## Mus musculus Ephrin-A5 (Efna5)

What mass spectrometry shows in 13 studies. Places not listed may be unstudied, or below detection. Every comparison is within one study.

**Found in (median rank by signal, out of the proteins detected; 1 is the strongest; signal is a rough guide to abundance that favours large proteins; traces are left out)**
- urine; rank 780 of 2000 (1 study)
- cerebrospinal fluid; rank 1000 of 2100 (2 studies, 980 to 1100)
- thoracic aorta; rank 3500 of 7900 (1 study)
- pancreatic cancer cells; rank 3900 of 7100 (1 study)
- kidney; rank 4100 of 6800 (1 study)
- embryonic fibroblasts; rank 5300 of 8500 (2 studies, 4700 to 5900)
- visceral adipose tissue; rank 5400 of 8700 (1 study)
- subcutaneous adipose tissue; rank 5600 of 8700 (1 study)

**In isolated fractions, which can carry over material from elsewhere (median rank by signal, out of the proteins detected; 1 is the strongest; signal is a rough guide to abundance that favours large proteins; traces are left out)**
- 8661 pancreatic cancer cells, culture medium; rank 690 of 2600 (1 study)

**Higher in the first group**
- secreted proteins in concentrated culture supernatant of mouse 9091 pancreatic cancer cells | trametinib plus nintedanib (3 days) vs untreated | 1.8x (n=3)
- secreted proteins in concentrated culture supernatant of mouse 9091 pancreatic cancer cells | trametinib plus nintedanib (7 days) vs untreated | 2.4x (n=3)

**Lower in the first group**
- conditioned medium of cultured pancreatic cancer cells derived from KPCP mouse tumors | BB94 vs DMSO | 10x (n=3)
- back skin of adult mice | imiquimod with vehicle gel vs vehicle gel only | 2.1x (n=6)
- superior mesenteric artery of 14-week-old mice | smooth muscle-specific LRP1 knockout vs wild type | quantified only in wild type (n=4)